## tpmt.1 – thiopurine S-methyltransferase in Danio rerio [B8JKP3]

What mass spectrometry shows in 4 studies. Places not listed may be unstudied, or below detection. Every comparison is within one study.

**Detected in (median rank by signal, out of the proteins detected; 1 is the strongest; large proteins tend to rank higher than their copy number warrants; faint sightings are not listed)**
- PAC2 cells | rank 610 of 6400 (1 study)
- ventricle | rank 1400 of 5000 (1 study)
- atrium | rank 1900 of 5300 (1 study)
- eye | rank 1600 of 2700 (1 study)
- liver | rank 3600 of 5200 (1 study)

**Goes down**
- zebrafish PAC2 embryonic cell line cultured cells | day 28 (late stationary phase) vs day 4 (early exponential phase) | 1.7× (n=3)